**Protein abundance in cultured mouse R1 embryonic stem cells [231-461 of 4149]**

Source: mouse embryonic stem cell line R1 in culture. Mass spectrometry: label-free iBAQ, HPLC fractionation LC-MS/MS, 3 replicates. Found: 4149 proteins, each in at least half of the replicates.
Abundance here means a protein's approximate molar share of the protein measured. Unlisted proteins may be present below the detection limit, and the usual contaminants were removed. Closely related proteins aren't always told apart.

| Rank | Gene | Accession | Protein name | Share (%) |
| --- | --- | --- | --- | --- |
| 231 | Hnrnpf | Q9Z2X1 | Heterogeneous nuclear ribonucleoprotein F | 0.1 |
| 232 | Chchd3 | Q9CRB9 | MICOS complex subunit Mic19 | 0.1 |
| 233 | Micos13 | Q8R404 | MICOS complex subunit MIC13 | 0.1 |
| 234 | Timm8a1 | Q9WVA2 | Mitochondrial import inner membrane translocase subunit Tim8 A | 0.1 |
| 235 | Igf2bp1 | O88477 | Insulin-like growth factor 2 mRNA-binding protein 1 | 0.1 |
| 236 | Atp2a2 | O55143 | Sarcoplasmic/endoplasmic reticulum calcium ATPase 2 | 0.1 |
| 237 | Pkm | P52480 | Pyruvate kinase PKM | 0.099 |
| 238 | Ndufb4 | Q9CQC7 | NADH dehydrogenase [ubiquinone] 1 beta subcomplex subunit 4 | 0.099 |
| 239 | Cox6a1 | P43024 | Cytochrome c oxidase subunit 6A1, mitochondrial | 0.099 |
| 240 | Rab7a | P51150 | Ras-related protein Rab-7a | 0.098 |
| 241 | Ptrh2 | Q8R2Y8 | Peptidyl-tRNA hydrolase 2, mitochondrial | 0.097 |
| 242 | Hnrnpk | P61979 | Heterogeneous nuclear ribonucleoprotein K | 0.097 |
| 243 | H1-5 | P43276 | Histone H1.5 | 0.096 |
| 244 | Cyb5a | P56395 | Cytochrome b5 | 0.095 |
| 245 | Lonp1 | Q8CGK3 | Lon protease homolog, mitochondrial | 0.094 |
| 246 | Ndufb1 | P0DN34 | NADH dehydrogenase [ubiquinone] 1 beta subcomplex subunit 1 | 0.094 |
| 247 | Atp5if1 | O35143 | ATPase inhibitor, mitochondrial | 0.094 |
| 248 | Ndufa5 | Q9CPP6 | NADH dehydrogenase [ubiquinone] 1 alpha subcomplex subunit 5 | 0.093 |
| 249 | Hibadh | Q99L13 | 3-hydroxyisobutyrate dehydrogenase, mitochondrial | 0.093 |
| 250 | Amt | Q8CFA2 | Aminomethyltransferase, mitochondrial | 0.093 |
| 251 | Sec61b | Q9CQS8 | Protein transport protein Sec61 subunit beta | 0.091 |
| 252 | Pam16 | Q9CQV1 | Mitochondrial import inner membrane translocase subunit TIM16 | 0.091 |
| 253 | Eef1d | P57776 | Elongation factor 1-delta | 0.089 |
| 254 | Rpn1 | Q91YQ5 | Dolichyl-diphosphooligosaccharide--protein glycosyltransferase subunit 1 | 0.089 |
| 255 | Banf1 | O54962 | Barrier-to-autointegration factor | 0.089 |
| 256 | Cyb5b | Q9CQX2 | Cytochrome b5 type B | 0.089 |
| 257 | Ndufa13 | Q9ERS2 | NADH dehydrogenase [ubiquinone] 1 alpha subcomplex subunit 13 | 0.088 |
| 258 | Rpl22l1 | Q9D7S7 | Ribosomal protein eL22-like 1 | 0.088 |
| 259 | Ckap4 | Q8BMK4 | Cytoskeleton-associated protein 4 | 0.088 |
| 260 | Gpd2 | Q64521 | Glycerol-3-phosphate dehydrogenase, mitochondrial | 0.088 |
| 261 | Gnb2 | P62880 | Guanine nucleotide-binding protein G(I)/G(S)/G(T) subunit beta-2 | 0.088 |
| 262 | Hmgb1 | P63158 | High mobility group protein B1 | 0.087 |
| 263 | Dlat | Q8BMF4 | Dihydrolipoyllysine-residue acetyltransferase component of pyruvate dehydrogenase complex, mitochondrial | 0.087 |
| 264 | G3bp1 | P97855 | Ras GTPase-activating protein-binding protein 1 | 0.087 |
| 265 | Acads | Q07417 | Short-chain specific acyl-CoA dehydrogenase, mitochondrial | 0.086 |
| 266 | Ncl | P09405 | Nucleolin | 0.086 |
| 267 | Hk2 | O08528 | Hexokinase-2 | 0.086 |
| 268 | Gcsh | Q91WK5 | Glycine cleavage system H protein, mitochondrial | 0.086 |
| 269 | Mthfd1l | Q3V3R1 | Monofunctional C1-tetrahydrofolate synthase, mitochondrial | 0.085 |
| 270 | Nipsnap1 | O55125 | Protein NipSnap homolog 1 | 0.085 |
| 271 | Timm13 | P62075 | Mitochondrial import inner membrane translocase subunit Tim13 | 0.085 |
| 272 | Rap1b | Q99JI6 | Ras-related protein Rap-1b | 0.085 |
| 273 | Me2 | Q99KE1 | NAD-dependent malic enzyme, mitochondrial | 0.084 |
| 274 | Snd1 | Q78PY7 | Staphylococcal nuclease domain-containing protein 1 | 0.084 |
| 275 | Hsd17b10 | O08756 | 3-hydroxyacyl-CoA dehydrogenase type-2 | 0.083 |
| 276 | Pa2g4 | P50580 | Proliferation-associated protein 2G4 | 0.082 |
| 277 | Ganab | Q8BHN3 | Neutral alpha-glucosidase AB | 0.082 |
| 278 | Uqcrc2 | Q9DB77 | Cytochrome b-c1 complex subunit 2, mitochondrial | 0.081 |
| 279 | Rpl24 | Q8BP67 | Large ribosomal subunit protein eL24 | 0.081 |
| 280 | Mtx2 | O88441 | Metaxin-2 | 0.08 |
| 281 | Cox7a2 | P48771 | Cytochrome c oxidase subunit 7A2, mitochondrial | 0.079 |
| 282 | Marcksl1 | P28667 | MARCKS-related protein | 0.078 |
| 283 | Calm3 | P0DP28 | Calmodulin-3 | 0.077 |
| 284 | Srsf3 | P84104 | Serine/arginine-rich splicing factor 3 | 0.077 |
| 285 | Rpl36a | P83882 | Large ribosomal subunit protein eL42 | 0.076 |
| 286 | Eno1 | P17182 | Alpha-enolase | 0.076 |
| 287 | Atp1a1 | Q8VDN2 | Sodium/potassium-transporting ATPase subunit alpha-1 | 0.076 |
| 288 | Basp1 | Q91XV3 | Brain acid soluble protein 1 | 0.075 |
| 289 | Hnrnpd | Q60668 | Heterogeneous nuclear ribonucleoprotein D0 | 0.075 |
| 290 | Rpl9 | P51410 | Large ribosomal subunit protein uL6 | 0.075 |
| 291 | Ndufs3 | Q9DCT2 | NADH dehydrogenase [ubiquinone] iron-sulfur protein 3, mitochondrial | 0.075 |
| 292 | Hyou1 | Q9JKR6 | Hypoxia up-regulated protein 1 | 0.074 |
| 293 | Bckdhb | Q6P3A8 | 2-oxoisovalerate dehydrogenase subunit beta, mitochondrial | 0.074 |
| 294 | Ddx3x | Q62167 | ATP-dependent RNA helicase DDX3X | 0.074 |
| 295 | Mix23 | Q8R3Q6 | Protein MIX23 | 0.073 |
| 296 | Cox7a2l | Q61387 | Cytochrome c oxidase subunit 7A2-like, mitochondrial | 0.073 |
| 297 | Ywhaz | P63101 | 14-3-3 protein zeta/delta | 0.073 |
| 298 | Hsp90aa1 | P07901 | Heat shock protein HSP 90-alpha | 0.072 |
| 299 | Ssbp1 | Q9CYR0 | Single-stranded DNA-binding protein, mitochondrial | 0.072 |
| 300 | Atad3a | Q925I1 | ATPase family AAA domain-containing protein 3A | 0.072 |
| 301 | Ndufa6 | Q9CQZ5 | NADH dehydrogenase [ubiquinone] 1 alpha subcomplex subunit 6 | 0.071 |
| 302 | Tubb5 | P99024 | Tubulin beta-5 chain | 0.07 |
| 303 | Tomm6 | Q9CQN3 | Mitochondrial import receptor subunit TOM6 homolog | 0.07 |
| 304 | Acot9 | Q9R0X4 | Acyl-coenzyme A thioesterase 9, mitochondrial | 0.07 |
| 305 | Serpinh1 | P19324 | Serpin H1 | 0.07 |
| 306 | Ddost | O54734 | Dolichyl-diphosphooligosaccharide--protein glycosyltransferase 48 kDa subunit | 0.069 |
| 307 | Erh | P84089 | Enhancer of rudimentary homolog | 0.069 |
| 308 | Rac1 | P63001 | Ras-related C3 botulinum toxin substrate 1 | 0.069 |
| 309 | Dynll1 | P63168 | Dynein light chain 1, cytoplasmic | 0.068 |
| 310 | Set | Q9EQU5 | Protein SET | 0.067 |
| 311 | Rps27l | Q6ZWY3 | Small ribosomal subunit protein eS27-like | 0.067 |
| 312 | Gcat | O88986 | 2-amino-3-ketobutyrate coenzyme A ligase, mitochondrial | 0.067 |
| 313 | Clpp | O88696 | ATP-dependent Clp protease proteolytic subunit, mitochondrial | 0.067 |
| 314 | Cct2 | P80314 | T-complex protein 1 subunit beta | 0.067 |
| 315 | Sumo2 | P61957 | Small ubiquitin-related modifier 2 | 0.067 |
| 316 | Aldoa | P05064 | Fructose-bisphosphate aldolase A | 0.066 |
| 317 | Ndufa12 | Q7TMF3 | NADH dehydrogenase [ubiquinone] 1 alpha subcomplex subunit 12 | 0.066 |
| 318 | Pdk1 | Q8BFP9 | [Pyruvate dehydrogenase (acetyl-transferring)] kinase isozyme 1, mitochondrial | 0.066 |
| 319 | Rhoa | Q9QUI0 | Transforming protein RhoA | 0.066 |
| 320 | Sdhb | Q9CQA3 | Succinate dehydrogenase [ubiquinone] iron-sulfur subunit, mitochondrial | 0.066 |
| 321 | Slc3a2 | P10852 | Amino acid transporter heavy chain SLC3A2 | 0.066 |
| 322 | Ndufab1 | Q9CR21 | Acyl carrier protein, mitochondrial | 0.065 |
| 323 | Snrpd1 | P62315 | Small nuclear ribonucleoprotein Sm D1 | 0.065 |
| 324 | Armc10 | Q9D0L7 | Armadillo repeat-containing protein 10 | 0.065 |
| 325 | Tmem11 | Q8BK08 | Transmembrane protein 11, mitochondrial | 0.065 |
| 326 | Prdx4 | O08807 | Peroxiredoxin-4 | 0.064 |
| 327 | Hnrnpu | Q8VEK3 | Heterogeneous nuclear ribonucleoprotein U | 0.064 |
| 328 | Ndufs5 | Q99LY9 | NADH dehydrogenase [ubiquinone] iron-sulfur protein 5 | 0.064 |
| 329 | Nipsnap3b | Q9CQE1 | Protein NipSnap homolog 3B | 0.063 |
| 330 | Nme1 | P15532 | Nucleoside diphosphate kinase A | 0.063 |
| 331 | Dhodh | O35435 | Dihydroorotate dehydrogenase (quinone), mitochondrial | 0.063 |
| 332 | Cd9 | P40240 | CD9 antigen | 0.063 |
| 333 | Pmpca | Q9DC61 | Mitochondrial-processing peptidase subunit alpha | 0.063 |
| 334 | Pmpcb | Q9CXT8 | Mitochondrial-processing peptidase subunit beta | 0.063 |
| 335 | Sod1 | P08228 | Superoxide dismutase [Cu-Zn] | 0.063 |
| 336 | Manf | Q9CXI5 | Mesencephalic astrocyte-derived neurotrophic factor | 0.062 |
| 337 | Rbm3 | O89086 | RNA-binding protein 3 | 0.062 |
| 338 | Ndufa10 | Q99LC3 | NADH dehydrogenase [ubiquinone] 1 alpha subcomplex subunit 10, mitochondrial | 0.062 |
| 339 | Slc25a20 | Q9Z2Z6 | Mitochondrial carnitine/acylcarnitine carrier protein | 0.062 |
| 340 | Ociad1 | Q9CRD0 | OCIA domain-containing protein 1 | 0.062 |
| 341 | Prkcsh | O08795 | Glucosidase 2 subunit beta | 0.061 |
| 342 | Eif1 | P48024 | Eukaryotic translation initiation factor 1 | 0.061 |
| 343 | Atp5mk | Q78IK2 | ATP synthase F(0) complex subunit k, mitochondrial | 0.061 |
| 344 | Mrpl23 | O35972 | Large ribosomal subunit protein uL23m | 0.061 |
| 345 | Ndufa9 | Q9DC69 | NADH dehydrogenase [ubiquinone] 1 alpha subcomplex subunit 9, mitochondrial | 0.061 |
| 346 | Atp1b1 | P14094 | Sodium/potassium-transporting ATPase subunit beta-1 | 0.06 |
| 347 | Arf1 | P84078 | ADP-ribosylation factor 1 | 0.06 |
| 348 | Ndufv2 | Q9D6J6 | NADH dehydrogenase [ubiquinone] flavoprotein 2, mitochondrial | 0.06 |
| 349 | Rbbp4 | Q60972 | Histone-binding protein RBBP4 | 0.06 |
| 350 | Timm10 | P62073 | Mitochondrial import inner membrane translocase subunit Tim10 | 0.06 |
| 351 | Lmnb1 | P14733 | Lamin-B1 | 0.059 |
| 352 | Tmed10 | Q9D1D4 | Transmembrane emp24 domain-containing protein 10 | 0.059 |
| 353 | Ndufa2 | Q9CQ75 | NADH dehydrogenase [ubiquinone] 1 alpha subcomplex subunit 2 | 0.059 |
| 354 | Acp6 | Q8BP40 | Lysophosphatidic acid phosphatase type 6 | 0.059 |
| 355 | Cbx3 | P23198 | Chromobox protein homolog 3 | 0.059 |
| 356 | Fus | P56959 | RNA-binding protein FUS | 0.058 |
| 357 | Snrpd3 | P62320 | Small nuclear ribonucleoprotein Sm D3 | 0.058 |
| 358 | Prdx3 | P20108 | Thioredoxin-dependent peroxide reductase, mitochondrial | 0.058 |
| 359 | Pitrm1 | Q8K411 | Presequence protease, mitochondrial | 0.058 |
| 360 | Ldha | P06151 | L-lactate dehydrogenase A chain | 0.058 |
| 361 | Tma7 | Q8K003 | Translation machinery-associated protein 7 | 0.058 |
| 362 | Lman1 | Q9D0F3 | Protein ERGIC-53 | 0.057 |
| 363 | Rab6a | P35279 | Ras-related protein Rab-6A | 0.057 |
| 364 | Tfrc | Q62351 | Transferrin receptor protein 1 | 0.057 |
| 365 | Acaa2 | Q8BWT1 | 3-ketoacyl-CoA thiolase, mitochondrial | 0.057 |
| 366 | Ndufs2 | Q91WD5 | NADH dehydrogenase [ubiquinone] iron-sulfur protein 2, mitochondrial | 0.057 |
| 367 | Caprin1 | Q60865 | Caprin-1 | 0.057 |
| 368 | Sec22b | O08547 | Vesicle-trafficking protein SEC22b | 0.057 |
| 369 | Echs1 | Q8BH95 | Enoyl-CoA hydratase, mitochondrial | 0.056 |
| 370 | Trim28 | Q62318 | Transcription intermediary factor 1-beta | 0.056 |
| 371 | Sucla2 | Q9Z2I9 | Succinate--CoA ligase [ADP-forming] subunit beta, mitochondrial | 0.056 |
| 372 | Timm50 | Q9D880 | Mitochondrial import inner membrane translocase subunit TIM50 | 0.056 |
| 373 | Uqcr10 | Q8R1I1 | Cytochrome b-c1 complex subunit 9 | 0.055 |
| 374 | Ass1 | P16460 | Argininosuccinate synthase | 0.054 |
| 375 | Hspb1 | P14602 | Heat shock protein beta-1 | 0.054 |
| 376 | Hsd17b12 | O70503 | Very-long-chain 3-oxoacyl-CoA reductase | 0.054 |
| 377 | Poldip2 | Q91VA6 | Polymerase delta-interacting protein 2 | 0.054 |
| 378 | Ndufa7 | Q9Z1P6 | NADH dehydrogenase [ubiquinone] 1 alpha subcomplex subunit 7 | 0.054 |
| 379 | Hnrnpa0 | Q9CX86 | Heterogeneous nuclear ribonucleoprotein A0 | 0.054 |
| 380 | Pgk1 | P09411 | Phosphoglycerate kinase 1 | 0.054 |
| 381 | Ppa2 | Q91VM9 | Inorganic pyrophosphatase 2, mitochondrial | 0.054 |
| 382 | Vcp | Q01853 | Transitional endoplasmic reticulum ATPase | 0.054 |
| 383 | Mrps6 | P58064 | Small ribosomal subunit protein bS6m | 0.053 |
| 384 | Tardbp | Q921F2 | TAR DNA-binding protein 43 | 0.053 |
| 385 | Hsd17b4 | P51660 | Peroxisomal multifunctional enzyme type 2 | 0.053 |
| 386 | Dlst | Q9D2G2 | Dihydrolipoyllysine-residue succinyltransferase component of 2-oxoglutarate dehydrogenase complex, mitochondrial | 0.053 |
| 387 | Gfm1 | Q8K0D5 | Elongation factor G, mitochondrial | 0.053 |
| 388 | Sfxn1 | Q99JR1 | Sideroflexin-1 | 0.053 |
| 389 | Prdx2 | Q61171 | Peroxiredoxin-2 | 0.052 |
| 390 | Isoc2a | P85094 | Isochorismatase domain-containing protein 2A | 0.052 |
| 391 | Erp44 | Q9D1Q6 | Endoplasmic reticulum resident protein 44 | 0.052 |
| 392 | Mrps7 | Q80X85 | Small ribosomal subunit protein uS7m | 0.052 |
| 393 | Higd1a | Q9JLR9 | HIG1 domain family member 1A, mitochondrial | 0.052 |
| 394 | Ndufs7 | Q9DC70 | NADH dehydrogenase [ubiquinone] iron-sulfur protein 7, mitochondrial | 0.052 |
| 395 | Mthfd1 | Q922D8 | C-1-tetrahydrofolate synthase, cytoplasmic | 0.052 |
| 396 | Dhtkd1 | A2ATU0 | 2-oxoadipate dehydrogenase complex component E1 | 0.052 |
| 397 | Acaa1a | Q921H8 | 3-ketoacyl-CoA thiolase A, peroxisomal | 0.051 |
| 398 | Cnpy2 | Q9QXT0 | Protein canopy homolog 2 | 0.051 |
| 399 | Ddx5 | Q61656 | Probable ATP-dependent RNA helicase DDX5 | 0.051 |
| 400 | Agk | Q9ESW4 | Acylglycerol kinase, mitochondrial | 0.051 |
| 401 | Mtx1 | P47802 | Metaxin-1 | 0.051 |
| 402 | Cltc | Q68FD5 | Clathrin heavy chain 1 | 0.051 |
| 403 | Bsg | P18572 | Basigin | 0.051 |
| 404 | Pgrmc1 | O55022 | Membrane-associated progesterone receptor component 1 | 0.051 |
| 405 | Aldh18a1 | Q9Z110 | Delta-1-pyrroline-5-carboxylate synthase | 0.051 |
| 406 | Ptbp1 | P17225 | Polypyrimidine tract-binding protein 1 | 0.051 |
| 407 | Pcbp2 | Q61990 | Poly(rC)-binding protein 2 | 0.051 |
| 408 | Tomm7 | Q9D173 | Mitochondrial import receptor subunit TOM7 homolog | 0.05 |
| 409 | Bcat2 | O35855 | Branched-chain-amino-acid aminotransferase, mitochondrial | 0.05 |
| 410 | Timm44 | O35857 | Mitochondrial import inner membrane translocase subunit TIM44 | 0.05 |
| 411 | Ndufb5 | Q9CQH3 | NADH dehydrogenase [ubiquinone] 1 beta subcomplex subunit 5, mitochondrial | 0.05 |
| 412 | Dnajc11 | Q5U458 | DnaJ homolog subfamily C member 11 | 0.05 |
| 413 | G3bp2 | P97379 | Ras GTPase-activating protein-binding protein 2 | 0.05 |
| 414 | Tkt | P40142 | Transketolase | 0.05 |
| 415 | Mrps31 | Q61733 | Small ribosomal subunit protein mS31 | 0.05 |
| 416 | Dnaja3 | Q99M87 | DnaJ homolog subfamily A member 3, mitochondrial | 0.049 |
| 417 | Rab5c | P35278 | Ras-related protein Rab-5C | 0.049 |
| 418 | Timm23 | Q9WTQ8 | Mitochondrial import inner membrane translocase subunit Tim23 | 0.049 |
| 419 | Acad9 | Q8JZN5 | Complex I assembly factor ACAD9, mitochondrial | 0.049 |
| 420 | Btf3 | Q64152 | Transcription factor BTF3 | 0.049 |
| 421 | Txndc5 | Q91W90 | Thioredoxin domain-containing protein 5 | 0.049 |
| 422 | Iars2 | Q8BIJ6 | Isoleucine--tRNA ligase, mitochondrial | 0.048 |
| 423 | Slc25a1 | Q8JZU2 | Tricarboxylate transport protein, mitochondrial | 0.048 |
| 424 | Mtco1 | P00397 | Cytochrome c oxidase subunit 1 | 0.048 |
| 425 | Mrps17 | Q9CQE3 | Small ribosomal subunit protein uS17m | 0.048 |
| 426 | Glg1 | Q61543 | Golgi apparatus protein 1 | 0.048 |
| 427 | Bckdha | P50136 | 2-oxoisovalerate dehydrogenase subunit alpha, mitochondrial | 0.048 |
| 428 | Mrps23 | Q8VE22 | Small ribosomal subunit protein mS23 | 0.048 |
| 429 | Tecr | Q9CY27 | Very-long-chain enoyl-CoA reductase | 0.048 |
| 430 | Acat1 | Q8QZT1 | Acetyl-CoA acetyltransferase, mitochondrial | 0.047 |
| 431 | Gng5 | Q80SZ7 | Guanine nucleotide-binding protein G(I)/G(S)/G(O) subunit gamma-5 | 0.047 |
| 432 | Gatd3 | Q9D172 | Glutamine amidotransferase-like class 1 domain-containing protein 3, mitochondrial | 0.047 |
| 433 | Bcap31 | Q61335 | B-cell receptor-associated protein 31 | 0.047 |
| 434 | Mrps9 | Q9D7N3 | Small ribosomal subunit protein uS9m | 0.047 |
| 435 | Nap1l1 | P28656 | Nucleosome assembly protein 1-like 1 | 0.046 |
| 436 | Lamtor5 | Q9D1L9 | Ragulator complex protein LAMTOR5 | 0.046 |
| 437 | Mrpl24 | Q9CQ06 | Large ribosomal subunit protein uL24m | 0.046 |
| 438 | Samm50 | Q8BGH2 | Sorting and assembly machinery component 50 homolog | 0.046 |
| 439 | Mrps22 | Q9CXW2 | Small ribosomal subunit protein mS22 | 0.046 |
| 440 | Txndc12 | Q9CQU0 | Thioredoxin domain-containing protein 12 | 0.046 |
| 441 | Mthfd2 | P18155 | Bifunctional methylenetetrahydrofolate dehydrogenase/cyclohydrolase, mitochondrial | 0.046 |
| 442 | Ranbp1 | P34022 | Ran-specific GTPase-activating protein | 0.046 |
| 443 | H1-4 | P43274 | Histone H1.4 | 0.046 |
| 444 | Bdh1 | Q80XN0 | D-beta-hydroxybutyrate dehydrogenase, mitochondrial | 0.046 |
| 445 | Mrps25 | Q9D125 | Small ribosomal subunit protein mS25 | 0.045 |
| 446 | Rab18 | P35293 | Ras-related protein Rab-18 | 0.045 |
| 447 | Ddx39a | Q8VDW0 | ATP-dependent RNA helicase DDX39A | 0.045 |
| 448 | Ndufc2 | Q9CQ54 | NADH dehydrogenase [ubiquinone] 1 subunit C2 | 0.045 |
| 449 | Ndufs8 | Q8K3J1 | NADH dehydrogenase [ubiquinone] iron-sulfur protein 8, mitochondrial | 0.045 |
| 450 | Sec61g | P60060 | Protein transport protein Sec61 subunit gamma | 0.045 |
| 451 | Txn | P10639 | Thioredoxin | 0.045 |
| 452 | Mesd | Q9ERE7 | LRP chaperone MESD | 0.045 |
| 453 | Ndufb9 | Q9CQJ8 | NADH dehydrogenase [ubiquinone] 1 beta subcomplex subunit 9 | 0.045 |
| 454 | Arl8a | Q8VEH3 | ADP-ribosylation factor-like protein 8A | 0.044 |
| 455 | Micos10 | Q7TNS2 | MICOS complex subunit Mic10 | 0.044 |
| 456 | Cacybp | Q9CXW3 | Calcyclin-binding protein | 0.044 |
| 457 | Tfam | P40630 | Transcription factor A, mitochondrial | 0.044 |
| 458 | Akap1 | O08715 | A-kinase anchor protein 1, mitochondrial | 0.044 |
| 459 | Ywhaq | P68254 | 14-3-3 protein theta | 0.044 |
| 460 | Mrps27 | Q8BK72 | Small ribosomal subunit protein mS27 | 0.044 |
| 461 | Cct4 | P80315 | T-complex protein 1 subunit delta | 0.044 |